Macaca mulatta ERP29 (Endoplasmic reticulum resident protein 29)

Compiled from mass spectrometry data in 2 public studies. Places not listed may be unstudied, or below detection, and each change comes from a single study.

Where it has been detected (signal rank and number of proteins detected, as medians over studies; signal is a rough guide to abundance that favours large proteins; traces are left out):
* pituitary gland  no. 110 of 7200 (1 study)
* adrenal gland  no. 220 of 7100 (1 study)
* stomach  no. 220 of 6600 (1 study)
* pancreas  no. 200 of 5300 (1 study)
* spleen  no. 270 of 6400 (1 study)
* thyroid gland  no. 280 of 5000 (1 study)
* thymus  no. 390 of 6800 (1 study)
* skin of back  no. 360 of 5300 (1 study)
* duodenum  no. 390 of 5900 (1 study)
* cecum  no. 420 of 6500 (1 study)
* kidney  no. 410 of 5900 (1 study)
* ovary  no. 350 of 4400 (1 study)
* lung  no. 440 of 6200 (1 study)
* ileocecum  no. 430 of 5300 (1 study)
* liver  no. 430 of 4900 (1 study)
* carotid artery  no. 500 of 4500 (1 study)
* fallopian tube  no. 640 of 6400 (1 study)
* uterus  no. 580 of 4800 (1 study)
* aortic arch  no. 600 of 4800 (1 study)
* hypothalamus  no. 750 of 6100 (1 study)
* femoral vein  no. 660 of 3300 (1 study)
* femoral artery  no. 700 of 3500 (1 study)
* supramarginal gyrus  no. 960 of 6200 (1 study)
* superior temporal gyrus  no. 1000 of 6000 (1 study)
* hippocampus  no. 1200 of 5800 (1 study)
* skeletal muscle  no. 740 of 2000 (1 study)
* heart  no. 1100 of 3300 (1 study)
* entorhinal cortex  no. 720 of 1300 (1 study)
* primary visual cortex  no. 710 of 1200 (1 study)
* dorsolateral prefrontal cortex  no. 710 of 1100 (1 study)